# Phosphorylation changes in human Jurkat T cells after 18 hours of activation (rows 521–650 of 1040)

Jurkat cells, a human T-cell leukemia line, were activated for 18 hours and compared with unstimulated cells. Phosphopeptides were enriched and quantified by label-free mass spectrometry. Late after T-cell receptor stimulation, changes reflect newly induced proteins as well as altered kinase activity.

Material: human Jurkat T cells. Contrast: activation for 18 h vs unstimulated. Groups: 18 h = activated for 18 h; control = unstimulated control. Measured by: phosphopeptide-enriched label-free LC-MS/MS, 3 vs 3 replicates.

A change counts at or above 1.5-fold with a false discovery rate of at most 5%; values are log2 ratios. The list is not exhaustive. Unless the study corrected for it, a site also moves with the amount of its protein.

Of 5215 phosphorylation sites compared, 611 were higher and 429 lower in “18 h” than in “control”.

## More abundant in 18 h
{"symbol": "SRRM2", "site": "S1462 and/or S1463", "accession": "Q9UQ35", "log2 fold change": "+1.3", "consistent replicates": "3/3", "q": 0.02}
{"symbol": "HNRNPL", "site": "S101", "accession": "P14866", "log2 fold change": "+1.3", "consistent replicates": "3/3", "q": 0.02}
{"symbol": "CHAMP1", "site": "S416", "accession": "Q96JM3", "log2 fold change": "+1.3", "consistent replicates": "3/3", "q": 0.003}
{"symbol": "RPS3", "site": "T221", "accession": "P23396", "log2 fold change": "+1.3", "consistent replicates": "3/3", "q": 0.0007}
{"symbol": "PPP1CA", "site": "T320", "accession": "P62136", "log2 fold change": "+1.3", "consistent replicates": "3/3", "q": 0.007}
{"symbol": "ANKLE2", "site": "S268", "accession": "Q86XL3", "log2 fold change": "+1.3", "consistent replicates": "3/3", "q": 0.01}
{"symbol": "USP14", "site": "S143", "accession": "P54578", "log2 fold change": "+1.3", "consistent replicates": "3/3", "q": 0.005}
{"symbol": "SKA3", "site": "S119", "accession": "Q8IX90", "log2 fold change": "+1.3", "consistent replicates": "2/2", "q": 0.04}
{"symbol": "LIMA1", "site": "S490", "accession": "Q9UHB6", "log2 fold change": "+1.3", "consistent replicates": "3/3", "q": 0.005}
{"symbol": "FHIP2A", "site": "S617", "accession": "Q5W0V3", "log2 fold change": "+1.2", "consistent replicates": "3/3", "q": 0.02}
{"symbol": "DDX24", "site": "T302", "accession": "Q9GZR7", "log2 fold change": "+1.2", "consistent replicates": "3/3", "q": 0.007}
{"symbol": "MCM2", "site": "S13", "accession": "P49736", "log2 fold change": "+1.2", "consistent replicates": "3/3", "q": 0.003}
{"symbol": "TOMM22", "site": "S15", "accession": "Q9NS69", "log2 fold change": "+1.2", "consistent replicates": "3/3", "q": 0.002}
{"symbol": "H1-4", "site": "S36", "accession": "P10412", "log2 fold change": "+1.2", "consistent replicates": "3/3", "q": 0.002}
{"symbol": "FLNA", "site": "S2152", "accession": "P21333", "log2 fold change": "+1.2", "consistent replicates": "3/3", "q": 0.003}
{"symbol": "RCHY1", "site": "S257", "accession": "Q96PM5", "log2 fold change": "+1.2", "consistent replicates": "3/3", "q": 0.005}
{"symbol": "JMJD1C", "site": "S317", "accession": "Q15652", "log2 fold change": "+1.2", "consistent replicates": "3/3", "q": 0.008}
{"symbol": "SKA3", "site": "S152", "accession": "Q8IX90", "log2 fold change": "+1.2", "consistent replicates": "2/2", "q": 0.01}
{"symbol": "PHC3", "site": "T609 and/or S616", "accession": "Q8NDX5", "log2 fold change": "+1.2", "consistent replicates": "3/3", "q": 0.01}
{"symbol": "SIPA1L1", "site": "S1549", "accession": "O43166", "log2 fold change": "+1.2", "consistent replicates": "3/3", "q": 0.004}
{"symbol": "SND1", "site": "S426", "accession": "Q7KZF4", "log2 fold change": "+1.2", "consistent replicates": "3/3", "q": 0.03}
{"symbol": "NUMA1", "site": "S271", "accession": "Q14980", "log2 fold change": "+1.2", "consistent replicates": "3/3", "q": 0.01}
{"symbol": "PCBP1", "site": "S173", "accession": "Q15365", "log2 fold change": "+1.2", "consistent replicates": "3/3", "q": 0.02}
{"symbol": "SPN", "site": "S336", "accession": "P16150", "log2 fold change": "+1.2", "consistent replicates": "3/3", "q": 0.004}
{"symbol": "ACLY", "site": "S481", "accession": "P53396", "log2 fold change": "+1.2", "consistent replicates": "2/2", "q": 0.01}
{"symbol": "SPN", "site": "T341", "accession": "P16150", "log2 fold change": "+1.2", "consistent replicates": "3/3", "q": 0.004}
{"symbol": "DMRT2", "site": "T174", "accession": "Q9Y5R5", "log2 fold change": "+1.2", "consistent replicates": "3/3", "q": 0.02}
{"symbol": "AHDC1", "site": "S1399", "accession": "Q5TGY3", "log2 fold change": "+1.2", "consistent replicates": "3/3", "q": 0.03}
{"symbol": "MKI67", "site": "S1131", "accession": "P46013", "log2 fold change": "+1.2", "consistent replicates": "3/3", "q": 0.005}
{"symbol": "PAXBP1", "site": "S262", "accession": "Q9Y5B6", "log2 fold change": "+1.2", "consistent replicates": "3/3", "q": 0.01}
{"symbol": "MACROH2A1", "site": "T129", "accession": "O75367", "log2 fold change": "+1.2", "consistent replicates": "3/3", "q": 0.001}
{"symbol": "RCSD1", "site": "S216", "accession": "Q6JBY9", "log2 fold change": "+1.2", "consistent replicates": "3/3", "q": 0.001}
{"symbol": "KIF21B", "site": "S1197", "accession": "O75037", "log2 fold change": "+1.2", "consistent replicates": "3/3", "q": 0.004}
{"symbol": "LMNB1", "site": "T20", "accession": "P20700", "log2 fold change": "+1.2", "consistent replicates": "3/3", "q": 0.003}
{"symbol": "BAG6", "site": "S973", "accession": "P46379", "log2 fold change": "+1.2", "consistent replicates": "3/3", "q": 0.02}
{"symbol": "HNRNPA1", "site": "S4", "accession": "P09651", "log2 fold change": "+1.2", "consistent replicates": "3/3", "q": 0.02}
{"symbol": "H1-3", "site": "T147", "accession": "P16402", "log2 fold change": "+1.2", "consistent replicates": "3/3", "q": 0.002}
{"symbol": "MAP4", "site": "S280", "accession": "P27816", "log2 fold change": "+1.2", "consistent replicates": "3/3", "q": 0.009}
{"symbol": "LBR", "site": "S59", "accession": "Q14739", "log2 fold change": "+1.2", "consistent replicates": "3/3", "q": 0.03}
{"symbol": "ANAPC1", "site": "S688", "accession": "Q9H1A4", "log2 fold change": "+1.2", "consistent replicates": "3/3", "q": 0.002}
{"symbol": "SPN", "site": "S368", "accession": "P16150", "log2 fold change": "+1.2", "consistent replicates": "3/3", "q": 0.005}
{"symbol": "NCBP3", "site": "S415", "accession": "Q53F19", "log2 fold change": "+1.2", "consistent replicates": "3/3", "q": 0.01}
{"symbol": "LUC7L2", "site": "S347", "accession": "Q9Y383", "log2 fold change": "+1.2", "consistent replicates": "3/3", "q": 0.009}
{"symbol": "HUWE1", "site": "S1903", "accession": "Q7Z6Z7", "log2 fold change": "+1.1", "consistent replicates": "3/3", "q": 0.03}
{"symbol": "HNRNPC", "site": "S241", "accession": "P07910", "log2 fold change": "+1.1", "consistent replicates": "3/3", "q": 0.004}
{"symbol": "BAG3", "site": "S377", "accession": "O95817", "log2 fold change": "+1.1", "consistent replicates": "3/3", "q": 0.01}
{"symbol": "ESYT2", "site": "T753", "accession": "A0FGR8", "log2 fold change": "+1.1", "consistent replicates": "3/3", "q": 0.03}
{"symbol": "TRIM28", "site": "S501", "accession": "Q13263", "log2 fold change": "+1.1", "consistent replicates": "3/3", "q": 0.006}
{"symbol": "EIF4A3", "site": "S12", "accession": "P38919", "log2 fold change": "+1.1", "consistent replicates": "3/3", "q": 0.003}
{"symbol": "RASAL3", "site": "S857", "accession": "Q86YV0", "log2 fold change": "+1.1", "consistent replicates": "3/3", "q": 0.03}
{"symbol": "FKBP15", "site": "S956", "accession": "Q5T1M5", "log2 fold change": "+1.1", "consistent replicates": "3/3", "q": 0.02}
{"symbol": "PRAG1", "site": "S745", "accession": "Q86YV5", "log2 fold change": "+1.1", "consistent replicates": "3/3", "q": 0.009}
{"symbol": "WASHC2A", "site": "S352", "accession": "Q641Q2", "log2 fold change": "+1.1", "consistent replicates": "3/3", "q": 0.03}
{"symbol": "ESYT1", "site": "S1034", "accession": "Q9BSJ8", "log2 fold change": "+1.1", "consistent replicates": "3/3", "q": 0.003}
{"symbol": "AJUBA", "site": "S137", "accession": "Q96IF1", "log2 fold change": "+1.1", "consistent replicates": "2/2", "q": 0.02}
{"symbol": "AFF3", "site": "S881", "accession": "P51826", "log2 fold change": "+1.1", "consistent replicates": "3/3", "q": 0.02}
{"symbol": "IWS1", "site": "S93 and/or S95", "accession": "Q96ST2", "log2 fold change": "+1.1", "consistent replicates": "3/3", "q": 0.002}
{"symbol": "RRBP1", "site": "S1277", "accession": "Q9P2E9", "log2 fold change": "+1.1", "consistent replicates": "2/2", "q": 0.009}
{"symbol": "JUND", "site": "S100", "accession": "P17535", "log2 fold change": "+1.1", "consistent replicates": "3/3", "q": 0.009}
{"symbol": "PALM2AKAP2", "site": "S979", "accession": "Q9Y2D5", "log2 fold change": "+1.1", "consistent replicates": "3/3", "q": 0.004}
{"symbol": "NCBP1", "site": "S7", "accession": "Q09161", "log2 fold change": "+1.1", "consistent replicates": "3/3", "q": 0.005}
{"symbol": "EPS15", "site": "S814", "accession": "P42566", "log2 fold change": "+1.1", "consistent replicates": "3/3", "q": 0.003}
{"symbol": "FOXO3", "site": "S7 and/or S12", "accession": "O43524", "log2 fold change": "+1.1", "consistent replicates": "2/2", "q": 0.05}
{"symbol": "CXXC1", "site": "S263 and/or S264 and/or T265", "accession": "Q9P0U4", "log2 fold change": "+1.1", "consistent replicates": "3/3", "q": 0.04}
{"symbol": "N4BP1", "site": "S335", "accession": "O75113", "log2 fold change": "+1.1", "consistent replicates": "3/3", "q": 0.02}

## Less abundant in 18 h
{"gene": "PLCL2", "residue": "S1113", "accession": "Q9UPR0", "log2 fold change": -0.9, "consistent replicates": "3/3", "q": 0.007}
{"gene": "PLCG1", "residue": "S1263", "accession": "P19174", "log2 fold change": -0.9, "consistent replicates": "3/3", "q": 0.007}
{"gene": "EIF3J", "residue": "S20", "accession": "O75822", "log2 fold change": -0.9, "consistent replicates": "3/3", "q": 0.01}
{"gene": "PPP1R3D", "residue": "S74 and/or S78", "accession": "O95685", "log2 fold change": -0.9, "consistent replicates": "3/3", "q": 0.01}
{"gene": "PSMG1", "residue": "T18", "accession": "O95456", "log2 fold change": -0.9, "consistent replicates": "3/3", "q": 0.02}
{"gene": "VCPIP1", "residue": "S994", "accession": "Q96JH7", "log2 fold change": -0.9, "consistent replicates": "2/2", "q": 0.04}
{"gene": "LRCH3", "residue": "S419", "accession": "Q96II8", "log2 fold change": -0.9, "consistent replicates": "3/3", "q": 0.02}
{"gene": "AAK1", "residue": "S637", "accession": "Q2M2I8", "log2 fold change": -0.9, "consistent replicates": "3/3", "q": 0.006}
{"gene": "USP6", "residue": "S1214", "accession": "P35125", "log2 fold change": -0.9, "consistent replicates": "3/3", "q": 0.02}
{"gene": "BIN2", "residue": "S451", "accession": "Q9UBW5", "log2 fold change": -0.9, "consistent replicates": "2/2", "q": 0.05}
{"gene": "TJP2", "residue": "S170 and/or S174", "accession": "Q9UDY2", "log2 fold change": -0.9, "consistent replicates": "3/3", "q": 0.01}
{"gene": "RNF20", "residue": "S138", "accession": "Q5VTR2", "log2 fold change": -0.9, "consistent replicates": "3/3", "q": 0.01}
{"gene": "UNG", "residue": "S23", "accession": "P13051", "log2 fold change": -0.8, "consistent replicates": "3/3", "q": 0.005}
{"gene": "TNKS1BP1", "residue": "S1024", "accession": "Q9C0C2", "log2 fold change": -0.8, "consistent replicates": "3/3", "q": 0.03}
{"gene": "ISL2", "residue": "S157", "accession": "Q96A47", "log2 fold change": -0.8, "consistent replicates": "3/3", "q": 0.03}
{"gene": "KIF4A", "residue": "S801", "accession": "O95239", "log2 fold change": -0.8, "consistent replicates": "3/3", "q": 0.03}
{"gene": "DOCK2", "residue": "S587", "accession": "Q92608", "log2 fold change": -0.8, "consistent replicates": "3/3", "q": 0.01}
{"gene": "EEF2K", "residue": "S445", "accession": "O00418", "log2 fold change": -0.8, "consistent replicates": "3/3", "q": 0.03}
{"gene": "RAB11FIP1", "residue": "S496", "accession": "Q6WKZ4", "log2 fold change": -0.8, "consistent replicates": "3/3", "q": 0.01}
{"gene": "SRRM2", "residue": "S2449", "accession": "Q9UQ35", "log2 fold change": -0.8, "consistent replicates": "3/3", "q": 0.003}
{"gene": "SATB1", "residue": "S637", "accession": "Q01826", "log2 fold change": -0.8, "consistent replicates": "3/3", "q": 0.03}
{"gene": "MAPT", "residue": "S713", "accession": "P10636", "log2 fold change": -0.8, "consistent replicates": "3/3", "q": 0.006}
{"gene": "BIN2", "residue": "S357", "accession": "Q9UBW5", "log2 fold change": -0.8, "consistent replicates": "3/3", "q": 0.006}
{"gene": "ADNP", "residue": "S98", "accession": "Q9H2P0", "log2 fold change": -0.8, "consistent replicates": "3/3", "q": 0.04}
{"gene": "NUMA1", "residue": "S1856", "accession": "Q14980", "log2 fold change": -0.8, "consistent replicates": "3/3", "q": 0.03}
{"gene": "CCDC66", "residue": "T48 and/or T50", "accession": "A2RUB6", "log2 fold change": -0.8, "consistent replicates": "3/3", "q": 0.02}
{"gene": "GTF2F2", "residue": "S248", "accession": "P13984", "log2 fold change": -0.8, "consistent replicates": "3/3", "q": 0.006}
{"gene": "MAPT", "residue": "S717", "accession": "P10636", "log2 fold change": -0.8, "consistent replicates": "3/3", "q": 0.006}
{"gene": "GRAP2", "residue": "S159", "accession": "O75791", "log2 fold change": -0.8, "consistent replicates": "3/3", "q": 0.04}
{"gene": "EIF4ENIF1", "residue": "S564", "accession": "Q9NRA8", "log2 fold change": -0.8, "consistent replicates": "3/3", "q": 0.008}
{"gene": "RRM2", "residue": "S20", "accession": "P31350", "log2 fold change": -0.8, "consistent replicates": "3/3", "q": 0.01}
{"gene": "ACIN1", "residue": "S490", "accession": "Q9UKV3", "log2 fold change": -0.8, "consistent replicates": "3/3", "q": 0.005}
{"gene": "R3HDM1", "residue": "S381", "accession": "Q15032", "log2 fold change": -0.8, "consistent replicates": "3/3", "q": 0.008}
{"gene": "STIM1", "residue": "S512", "accession": "Q13586", "log2 fold change": -0.8, "consistent replicates": "3/3", "q": 0.03}
{"gene": "RIF1", "residue": "S2196", "accession": "Q5UIP0", "log2 fold change": -0.8, "consistent replicates": "3/3", "q": 0.02}
{"gene": "HNRNPA1", "residue": "S199", "accession": "P09651", "log2 fold change": -0.8, "consistent replicates": "3/3", "q": 0.04}
{"gene": "RPS10", "residue": "S146", "accession": "P46783", "log2 fold change": -0.8, "consistent replicates": "3/3", "q": 0.01}
{"gene": "EPB41", "residue": "S712", "accession": "P11171", "log2 fold change": -0.8, "consistent replicates": "3/3", "q": 0.006}
{"gene": "NPM1", "residue": "T219", "accession": "P06748", "log2 fold change": -0.8, "consistent replicates": "3/3", "q": 0.02}
{"gene": "MAP1A", "residue": "S2617", "accession": "P78559", "log2 fold change": -0.8, "consistent replicates": "3/3", "q": 0.008}
{"gene": "CLASP2", "residue": "S360", "accession": "O75122", "log2 fold change": -0.8, "consistent replicates": "3/3", "q": 0.03}
{"gene": "TLE3", "residue": "S245", "accession": "Q04726", "log2 fold change": -0.8, "consistent replicates": "3/3", "q": 0.005}
{"gene": "GLCCI1", "residue": "S303", "accession": "Q86VQ1", "log2 fold change": -0.8, "consistent replicates": "2/2", "q": 0.05}
{"gene": "CDCA7L", "residue": "S21", "accession": "Q96GN5", "log2 fold change": -0.8, "consistent replicates": "3/3", "q": 0.01}
{"gene": "LSM11", "residue": "S15", "accession": "P83369", "log2 fold change": -0.8, "consistent replicates": "2/2", "q": 0.04}
{"gene": "UBXN7", "residue": "S280", "accession": "O94888", "log2 fold change": -0.8, "consistent replicates": "3/3", "q": 0.004}
{"gene": "PPIG", "residue": "S506", "accession": "Q13427", "log2 fold change": -0.8, "consistent replicates": "3/3", "q": 0.03}
{"gene": "LEMD2", "residue": "S5", "accession": "Q8NC56", "log2 fold change": -0.8, "consistent replicates": "3/3", "q": 0.04}
{"gene": "OGFR", "residue": "S349", "accession": "Q9NZT2", "log2 fold change": -0.8, "consistent replicates": "3/3", "q": 0.01}
{"gene": "NFATC2", "residue": "S856", "accession": "Q13469", "log2 fold change": -0.8, "consistent replicates": "3/3", "q": 0.008}
{"gene": "LARP1", "residue": "S75", "accession": "Q6PKG0", "log2 fold change": -0.8, "consistent replicates": "3/3", "q": 0.01}
{"gene": "SRRM2", "residue": "S1502", "accession": "Q9UQ35", "log2 fold change": -0.8, "consistent replicates": "3/3", "q": 0.02}
{"gene": "NUP153", "residue": "S192", "accession": "P49790", "log2 fold change": -0.8, "consistent replicates": "3/3", "q": 0.02}
{"gene": "Q6ZSR9", "residue": "S294", "accession": "Q6ZSR9", "log2 fold change": -0.8, "consistent replicates": "2/2", "q": 0.05}
{"gene": "BCKDHA", "residue": "S347", "accession": "P12694", "log2 fold change": -0.8, "consistent replicates": "3/3", "q": 0.009}
{"gene": "ITSN2", "residue": "S884", "accession": "Q9NZM3", "log2 fold change": -0.8, "consistent replicates": "3/3", "q": 0.04}
{"gene": "RPL28", "residue": "S115", "accession": "P46779", "log2 fold change": -0.8, "consistent replicates": "3/3", "q": 0.01}
{"gene": "SRRM2", "residue": "T2599", "accession": "Q9UQ35", "log2 fold change": -0.8, "consistent replicates": "3/3", "q": 0.04}
{"gene": "MAPT", "residue": "T548", "accession": "P10636", "log2 fold change": -0.8, "consistent replicates": "3/3", "q": 0.05}
{"gene": "SPEN", "residue": "S1918", "accession": "Q96T58", "log2 fold change": -0.8, "consistent replicates": "3/3", "q": 0.04}
{"gene": "SRRM2", "residue": "T2022", "accession": "Q9UQ35", "log2 fold change": -0.8, "consistent replicates": "3/3", "q": 0.03}
{"gene": "GIGYF2", "residue": "S201", "accession": "Q6Y7W6", "log2 fold change": -0.8, "consistent replicates": "3/3", "q": 0.02}
{"gene": "SRRM2", "residue": "S2020", "accession": "Q9UQ35", "log2 fold change": -0.8, "consistent replicates": "3/3", "q": 0.03}
{"gene": "CSNK1E", "residue": "S389", "accession": "P49674", "log2 fold change": -0.8, "consistent replicates": "2/2", "q": 0.02}
{"gene": "TLK2", "residue": "S99", "accession": "Q86UE8", "log2 fold change": -0.8, "consistent replicates": "2/2", "q": 0.04}